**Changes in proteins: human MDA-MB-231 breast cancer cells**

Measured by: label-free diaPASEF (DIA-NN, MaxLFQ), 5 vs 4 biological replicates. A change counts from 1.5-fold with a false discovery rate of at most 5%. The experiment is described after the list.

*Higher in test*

| gene | protein name | factor | consistent replicates | q |
| --- | --- | --- | --- | --- |
| ZNF806 | Zinc finger protein 806 | 2-fold | 3/3 | 0.03 |
| KISS1 | Metastasis-suppressor KiSS-1 | 1.5-fold | 5/5 | 0.04 |
| GRAMD1C | Protein Aster-C | 1.5-fold | 5/5 | 0.03 |

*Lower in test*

| gene name | description | factor | consistent replicates | q |
| --- | --- | --- | --- | --- |
| CEP55 | Centrosomal protein of 55 kDa | 2.3-fold | 5/5 | 1e-05 |
| MKRN2 | E3 ubiquitin-protein ligase makorin-2 | 2.2-fold | 5/5 | 1e-05 |
| PCM1 | Pericentriolar material 1 protein | 2-fold | 5/5 | 0.0001 |
| SYDE1 | Rho GTPase-activating protein SYDE1 | 2-fold | 5/5 | 0.0001 |
| CEP131 | Centrosomal protein of 131 kDa | 1.9-fold | 5/5 | 0.01 |
| RNF25 | E3 ubiquitin-protein ligase RNF25 | 1.8-fold | 5/5 | 0.002 |
| CHMP2B | Charged multivesicular body protein 2b | 1.8-fold | 5/5 | 0.0007 |
| RILPL2 | RILP-like protein 2 | 1.8-fold | 4/4 | 0.03 |
| ZNF706 | Zinc finger protein 706 | 1.7-fold | 5/5 | 0.008 |
| CEP78 | Centrosomal protein of 78 kDa | 1.7-fold | 5/5 | 0.04 |
| HECTD1 | E3 ubiquitin-protein ligase HECTD1 | 1.6-fold | 5/5 | 0.0002 |
| BRAP | BRCA1-associated protein | 1.6-fold | 5/5 | 0.05 |
| PEG10 | Retrotransposon-derived protein PEG10 | 1.6-fold | 5/5 | 0.001 |
| ADGRG1 | Adhesion G-protein coupled receptor G1 | 1.6-fold | 5/5 | 0.003 |
| CCDC43 | Coiled-coil domain-containing protein 43 | 1.5-fold | 5/5 | 0.004 |
| SNAP29 | Synaptosomal-associated protein 29 | 1.5-fold | 5/5 | 0.001 |
| CEP44 | Centrosomal protein of 44 kDa | 1.5-fold | 5/5 | 0.03 |
| CC2D1A | Coiled-coil and C2 domain-containing protein 1A | 1.5-fold | 5/5 | 0.0002 |
| CCDC124 | Coiled-coil domain-containing protein 124 | 1.5-fold | 5/5 | 0.0001 |
| COX5A | Cytochrome c oxidase subunit 5A, mitochondrial | 1.5-fold | 5/5 | 0.04 |
| ZC3H15 | Zinc finger CCCH domain-containing protein 15 | 1.5-fold | 5/5 | 0.0007 |

The two groups: FT709 (10 µM, 24 h) vs DMSO. MDA-MB-231 breast cancer cells were treated with 10 µM FT709 or DMSO for 24 h. FT709 is a selective small-molecule inhibitor of USP9X, a deubiquitinase that stabilises many substrate proteins by removing ubiquitin chains that would otherwise target them to the proteasome. Inhibiting USP9X should therefore lower the levels of its substrates.

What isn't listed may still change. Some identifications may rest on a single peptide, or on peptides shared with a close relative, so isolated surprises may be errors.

Decreases predominate and include several centrosome and pericentriolar proteins (CEP55, PCM1, CEP131, CEP78, CEP44). Also lower are the E3 ubiquitin ligases MKRN2, RNF25 and HECTD1, and the ESCRT-III component CHMP2B, which fits proteins that depend on USP9X for their stability.